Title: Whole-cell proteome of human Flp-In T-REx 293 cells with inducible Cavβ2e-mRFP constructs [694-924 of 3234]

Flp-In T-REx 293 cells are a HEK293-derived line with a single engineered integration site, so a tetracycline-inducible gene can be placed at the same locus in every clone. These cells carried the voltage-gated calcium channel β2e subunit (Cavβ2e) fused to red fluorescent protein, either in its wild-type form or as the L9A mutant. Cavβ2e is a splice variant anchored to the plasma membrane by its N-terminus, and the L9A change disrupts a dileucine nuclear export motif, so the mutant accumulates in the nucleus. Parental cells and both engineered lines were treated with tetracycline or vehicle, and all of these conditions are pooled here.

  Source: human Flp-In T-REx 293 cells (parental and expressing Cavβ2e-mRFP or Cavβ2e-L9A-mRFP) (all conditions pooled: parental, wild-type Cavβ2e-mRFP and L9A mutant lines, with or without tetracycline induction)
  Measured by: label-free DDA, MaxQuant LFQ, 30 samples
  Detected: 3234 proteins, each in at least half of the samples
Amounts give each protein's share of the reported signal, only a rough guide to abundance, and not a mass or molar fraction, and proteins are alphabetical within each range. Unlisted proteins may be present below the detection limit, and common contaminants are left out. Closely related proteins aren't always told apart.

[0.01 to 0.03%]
  ABRACL Costars family protein ABRACL [Q9P1F3]
  ACAA2 3-ketoacyl-CoA thiolase, mitochondrial [P42765]
  ACIN1 Apoptotic chromatin condensation inducer in the nucleus [Q9UKV3]
  ACO2 Aconitate hydratase, mitochondrial [Q99798]
  ACP1 Low molecular weight phosphotyrosine protein phosphatase [P24666]
  ACTR2 Actin-related protein 2 [P61160]
  AIMP1 Aminoacyl tRNA synthase complex-interacting multifunctional protein 1 [Q12904]
  ALDH18A1 Delta-1-pyrroline-5-carboxylate synthase [P54886]
  ANXA6 Annexin A6 [P08133]
  AP2B1 AP-2 complex subunit beta [P63010]
  API5 Apoptosis inhibitor 5 [Q9BZZ5]
  ARL3 ADP-ribosylation factor-like protein 3 [P36405]
  ARPC2 Actin-related protein 2/3 complex subunit 2 [O15144]
  ARPC3 Actin-related protein 2/3 complex subunit 3 [O15145]
  ARPC4 Actin-related protein 2/3 complex subunit 4 [P59998]
  ATOX1 Copper transport protein ATOX1 [O00244]
  ATP1B3 Sodium/potassium-transporting ATPase subunit beta-3 [P54709]
  ATP5F1C ATP synthase F(1) complex subunit gamma, mitochondrial [P36542]
  ATP5IF1 ATPase inhibitor, mitochondrial [Q9UII2]
  ATP5ME ATP synthase F(0) complex subunit e, mitochondrial [P56385]
  ATP5MK ATP synthase F(0) complex subunit k, mitochondrial [Q96IX5]
  ATP5PO ATP synthase peripheral stalk subunit OSCP, mitochondrial [P48047]
  B2M Beta-2-microglobulin [P61769]
  BAG2 BAG family molecular chaperone regulator 2 [O95816]
  BAG6 Large proline-rich protein BAG6 [P46379]
  BASP1 Brain acid soluble protein 1 [P80723]
  BCAT1 Branched-chain-amino-acid aminotransferase, cytosolic [P54687]
  BID BH3-interacting domain death agonist [P55957]
  BLVRA Biliverdin reductase A [P53004]
  BLVRB Flavin reductase (NADPH) [P30043]
  BSG Basigin [P35613]
  CAD Multifunctional protein CAD [P27708]
  CAPN1 Calpain-1 catalytic subunit [P07384]
  CAPZA1 F-actin-capping protein subunit alpha-1 [P52907]
  CBR3 Carbonyl reductase [NADPH] 3 [O75828]
  CDK4 Cyclin-dependent kinase 4 [P11802]
  CIRBP Cold-inducible RNA-binding protein [Q14011]
  CLIC4 Chloride intracellular channel protein 4 [Q9Y696]
  CMPK1 UMP-CMP kinase [P30085]
  CNDP2 Cytosolic non-specific dipeptidase [Q96KP4]
  COA6 Cytochrome c oxidase assembly factor 6 homolog [Q5JTJ3]
  COPB2 Coatomer subunit beta' [P35606]
  COPS3 COP9 signalosome complex subunit 3 [Q9UNS2]
  COPS8 COP9 signalosome complex subunit 8 [Q99627]
  COPZ1 Coatomer subunit zeta-1 [P61923]
  COTL1 Coactosin-like protein [Q14019]
  COX17 Cytochrome c oxidase copper chaperone [Q14061]
  CRKL Crk-like protein [P46109]
  CSDE1 Cold shock domain-containing protein E1 [O75534]
  CTBP2 C-terminal-binding protein 2 [P56545]
  CTNNA1 Catenin alpha-1 [P35221]
  CYCS Cytochrome c [P99999]
  DCTN1 Dynactin subunit 1 [Q14203]
  DCXR L-xylulose reductase [Q7Z4W1]
  DDX46 Probable ATP-dependent RNA helicase DDX46 [Q7L014]
  DEK Protein DEK [P35659]
  DIABLO Diablo IAP-binding mitochondrial protein [Q9NR28]
  DIAPH1 Protein diaphanous homolog 1 [O60610]
  DPM1 Dolichol-phosphate mannosyltransferase subunit 1 [O60762]
  DUT Deoxyuridine 5'-triphosphate nucleotidohydrolase, mitochondrial [P33316]
  DYNC1I2 Cytoplasmic dynein 1 intermediate chain 2 [Q13409]
  ECI1 Enoyl-CoA delta isomerase 1, mitochondrial [P42126]
  EDC4 Enhancer of mRNA-decapping protein 4 [Q6P2E9]
  EIF2B1 Translation initiation factor eIF2B subunit alpha [Q14232]
  EIF4E Eukaryotic translation initiation factor 4E [P06730]
  EIF5 Eukaryotic translation initiation factor 5 [P55010]
  EIF5B Eukaryotic translation initiation factor 5B [O60841]
  ERLIN2 Erlin-2 [O94905]
  ERP44 Endoplasmic reticulum resident protein 44 [Q9BS26]
  ETFA Electron transfer flavoprotein subunit alpha, mitochondrial [P13804]
  FAF2 FAS-associated factor 2 [Q96CS3]
  FARSB Phenylalanine--tRNA ligase beta subunit [Q9NSD9]
  FH Fumarate hydratase, mitochondrial [P07954]
  FHL1 Four and a half LIM domains protein 1 [Q5JXI8]
  FLNB Filamin-B [O75369]
  GAPVD1 GTPase-activating protein and VPS9 domain-containing protein 1 [Q14C86]
  GARS1 Glycine--tRNA ligase [P41250]
  GEMIN4 Gem-associated protein 4 [P57678]
  GGCT Gamma-glutamylcyclotransferase [O75223]
  GLOD4 Glyoxalase domain-containing protein 4 [Q9HC38]
  GMFB Glia maturation factor beta [P60983]
  GNB1 Guanine nucleotide-binding protein G(I)/G(S)/G(T) subunit beta-1 [P62873]
  GNPDA1 Glucosamine-6-phosphate deaminase 1 [P46926]
  GPS1 COP9 signalosome complex subunit 1 [Q13098]
  GRB2 Growth factor receptor-bound protein 2 [P62993]
  GRN Progranulin [P28799]
  GTF2I General transcription factor II-I [P78347]
  GYS1 Glycogen [starch] synthase, muscle [P13807]
  HADH Hydroxyacyl-coenzyme A dehydrogenase, mitochondrial [Q16836]
  HADHB Trifunctional enzyme subunit beta, mitochondrial [P55084]
  HDAC1 Histone deacetylase 1 [Q13547]
  HDLBP Vigilin [Q00341]
  HEXB Beta-hexosaminidase subunit beta [P07686]
  HK1 Hexokinase-1 [P19367]
  HMGA1 High mobility group protein HMG-I/HMG-Y [P17096]
  HNRNPH2 Heterogeneous nuclear ribonucleoprotein H2 [P55795]
  HSD17B12 Very-long-chain 3-oxoacyl-CoA reductase [Q53GQ0]
  HSPA4L Heat shock 70 kDa protein 4L [O95757]
  HSPBP1 Hsp70-binding protein 1 [Q9NZL4]
  HYOU1 Hypoxia up-regulated protein 1 [Q9Y4L1]
  HYPK Huntingtin-interacting protein K [Q9NX55]
  IDH1 Isocitrate dehydrogenase [NADP] cytoplasmic [O75874]
  IDI1 Isopentenyl-diphosphate Delta-isomerase 1 [Q13907]
  IPO11 Importin-11 [Q9UI26]
  IPO4 Importin-4 [Q8TEX9]
  JPT2 Jupiter microtubule associated homolog 2 [Q9H910]
  KCTD12 BTB/POZ domain-containing protein KCTD12 [Q96CX2]
  KRT18 Keratin, type I cytoskeletal 18 [P05783]
  LAP3 Cytosol aminopeptidase [P28838]
  LARP1 La-related protein 1 [Q6PKG0]
  LMNB2 Lamin-B2 [Q03252]
  LSM14A Protein LSM14 homolog A [Q8ND56]
  LSM3 U6 snRNA-associated Sm-like protein LSm3 [P62310]
  LSM7 U6 snRNA-associated Sm-like protein LSm7 [Q9UK45]
  LYPLA2 Acyl-protein thioesterase 2 [O95372]
  M6PR Cation-dependent mannose-6-phosphate receptor [P20645]
  MAP1B Microtubule-associated protein 1B [P46821]
  MAP2K1 Dual specificity mitogen-activated protein kinase kinase 1 [Q02750]
  MAPK1 Mitogen-activated protein kinase 1 [P28482]
  MCM5 DNA replication licensing factor MCM5 [P33992]
  MPI Mannose-6-phosphate isomerase [P34949]
  MSH2 DNA mismatch repair protein Msh2 [P43246]
  MTAP S-methyl-5'-thioadenosine phosphorylase [Q13126]
  MTX2 Metaxin-2 [O75431]
  MYCBP c-Myc-binding protein [Q99417]
  NAA10 N-alpha-acetyltransferase 10 [P41227]
  NANS N-acetylneuraminate-9-phosphate synthase [Q9NR45]
  NAP1L4 Nucleosome assembly protein 1-like 4 [Q99733]
  NDUFA4 Cytochrome c oxidase subunit NDUFA4 [O00483]
  NDUFA5 NADH dehydrogenase [ubiquinone] 1 alpha subcomplex subunit 5 [Q16718]
  NDUFB10 NADH dehydrogenase [ubiquinone] 1 beta subcomplex subunit 10 [O96000]
  NHP2 H/ACA ribonucleoprotein complex subunit 2 [Q9NX24]
  NPC2 NPC intracellular cholesterol transporter 2 [P61916]
  NSF Vesicle-fusing ATPase [P46459]
  NSUN2 RNA cytosine C(5)-methyltransferase NSUN2 [Q08J23]
  NUCKS1 Nuclear ubiquitous casein and cyclin-dependent kinase substrate 1 [Q9H1E3]
  NUP155 Nuclear pore complex protein Nup155 [O75694]
  OTUB1 Ubiquitin thioesterase OTUB1 [Q96FW1]
  OXCT1 Succinyl-CoA:3-ketoacid coenzyme A transferase 1, mitochondrial [P55809]
  PABPN1 Polyadenylate-binding protein 2 [Q86U42]
  PAIP2 Polyadenylate-binding protein-interacting protein 2 [Q9BPZ3]
  PAK2 Serine/threonine-protein kinase PAK 2 [Q13177]
  PCBD1 Pterin-4-alpha-carbinolamine dehydratase [P61457]
  PDCD6IP Programmed cell death 6-interacting protein [Q8WUM4]
  PDHA1 Pyruvate dehydrogenase E1 component subunit alpha, somatic form, mitochondrial [P08559]
  PDXK Pyridoxal kinase [O00764]
  PELP1 Proline-, glutamic acid- and leucine-rich protein 1 [Q8IZL8]
  PEPD Xaa-Pro dipeptidase [P12955]
  PFDN6 Prefoldin subunit 6 [O15212]
  PFKL ATP-dependent 6-phosphofructokinase, liver type [P17858]
  PGM3 Phosphoacetylglucosamine mutase [O95394]
  PGRMC1 Membrane-associated progesterone receptor component 1 [O00264]
  PHPT1 14 kDa phosphohistidine phosphatase [Q9NRX4]
  PITPNA Phosphatidylinositol transfer protein alpha isoform [Q00169]
  PMPCA Mitochondrial-processing peptidase subunit alpha [Q10713]
  PNN Pinin [Q9H307]
  POLR2E DNA-directed RNA polymerases I, II, and III subunit RPABC1 [P19388]
  PPIL1 Peptidyl-prolyl cis-trans isomerase-like 1 [Q9Y3C6]
  PPM1G Protein phosphatase 1G [O15355]
  PPP1CA Serine/threonine-protein phosphatase PP1-alpha catalytic subunit [P62136]
  PPP1CB Serine/threonine-protein phosphatase PP1-beta catalytic subunit [P62140]
  PPP1CC Serine/threonine-protein phosphatase PP1-gamma catalytic subunit [P36873]
  PRDX5 Peroxiredoxin-5, mitochondrial [P30044]
  PRMT5 Protein arginine N-methyltransferase 5 [O14744]
  PRPSAP2 Phosphoribosyl pyrophosphate synthase-associated protein 2 [O60256]
  PSMD8 26S proteasome non-ATPase regulatory subunit 8 [P48556]
  PSME2 Proteasome activator complex subunit 2 [Q9UL46]
  PSMG1 Proteasome assembly chaperone 1 [O95456]
  PTRH2 Peptidyl-tRNA hydrolase 2, mitochondrial [Q9Y3E5]
  PYCR2 Pyrroline-5-carboxylate reductase 2 [Q96C36]
  RAB10 Ras-related protein Rab-10 [P61026]
  RAB7A Ras-related protein Rab-7a [P51149]
  RALY RNA-binding protein Raly [Q9UKM9]
  RBM4 RNA-binding protein 4 [Q9BWF3]
  RCN2 Reticulocalbin-2 [Q14257]
  RNPEP Aminopeptidase B [Q9H4A4]
  S100A11 Protein S100-A11 [P31949]
  SAP18 Histone deacetylase complex subunit SAP18 [O00422]
  SARNP SAP domain-containing ribonucleoprotein [P82979]
  SARS1 Serine--tRNA ligase, cytoplasmic [P49591]
  SDHB Succinate dehydrogenase [ubiquinone] iron-sulfur subunit, mitochondrial [P21912]
  SEC13 Protein SEC13 homolog [P55735]
  SF3A2 Splicing factor 3A subunit 2 [Q15428]
  SF3B5 Splicing factor 3B subunit 5 [Q9BWJ5]
  SLC16A1 Monocarboxylate transporter 1 [P53985]
  SLC25A11 Mitochondrial 2-oxoglutarate/malate carrier protein [Q02978]
  SLC25A13 Electrogenic aspartate/glutamate antiporter SLC25A13, mitochondrial [Q9UJS0]
  SMC1A Structural maintenance of chromosomes protein 1A [Q14683]
  SMC2 Structural maintenance of chromosomes protein 2 [O95347]
  SMC4 Structural maintenance of chromosomes protein 4 [Q9NTJ3]
  SMS Spermine synthase [P52788]
  SMU1 WD40 repeat-containing protein SMU1 [Q2TAY7]
  SNRNP40 U5 small nuclear ribonucleoprotein 40 kDa protein [Q96DI7]
  SNRPA1 U2 small nuclear ribonucleoprotein A' [P09661]
  SNRPB2 U2 small nuclear ribonucleoprotein B'' [P08579]
  SPTBN1 Spectrin beta chain, non-erythrocytic 1 [Q01082]
  SRP14 Signal recognition particle 14 kDa protein [P37108]
  SRP54 Signal recognition particle subunit SRP54 [P61011]
  SRRM2 Serine/arginine repetitive matrix protein 2 [Q9UQ35]
  STOML2 Stomatin-like protein 2, mitochondrial [Q9UJZ1]
  STUB1 E3 ubiquitin-protein ligase CHIP [Q9UNE7]
  SUGT1 Protein SGT1 homolog [Q9Y2Z0]
  SUPT5H Transcription elongation factor SPT5 [O00267]
  SYAP1 Synapse-associated protein 1 [Q96A49]
  TBCE Tubulin-specific chaperone E [Q15813]
  TBL3 Transducin beta-like protein 3 [Q12788]
  TIPRL TIP41-like protein [O75663]
  TMED10 Transmembrane emp24 domain-containing protein 10 [P49755]
  TMPO Lamina-associated polypeptide 2, isoform alpha [P42166]
  TOMM40 Mitochondrial import receptor subunit TOM40 homolog [O96008]
  TRA2A Transformer-2 protein homolog alpha [Q13595]
  TRIP13 Pachytene checkpoint protein 2 homolog [Q15645]
  TSFM Elongation factor Ts, mitochondrial [P43897]
  TSN Translin [Q15631]
  TXNL1 Thioredoxin-like protein 1 [O43396]
  TXNRD1 Thioredoxin reductase 1, cytoplasmic [Q16881]
  TYMS Thymidylate synthase [P04818]
  UBE2K Ubiquitin-conjugating enzyme E2 K [P61086]
  UFC1 Ubiquitin-fold modifier-conjugating enzyme 1 [Q9Y3C8]
  UROD Uroporphyrinogen decarboxylase [P06132]
  USP14 Ubiquitin carboxyl-terminal hydrolase 14 [P54578]
  USP7 Ubiquitin carboxyl-terminal hydrolase 7 [Q93009]
  VPS29 Vacuolar protein sorting-associated protein 29 [Q9UBQ0]
  VPS35 Vacuolar protein sorting-associated protein 35 [Q96QK1]
  WDR1 WD repeat-containing protein 1 [O75083]
  WDR18 WD repeat-containing protein 18 [Q9BV38]
  WDR43 WD repeat-containing protein 43 [Q15061]
  WDR77 Methylosome protein WDR77 [Q9BQA1]
  XPO5 Exportin-5 [Q9HAV4]
  ZFR Zinc finger RNA-binding protein [Q96KR1]
  ZNF207 BUB3-interacting and GLEBS motif-containing protein ZNF207 [O43670]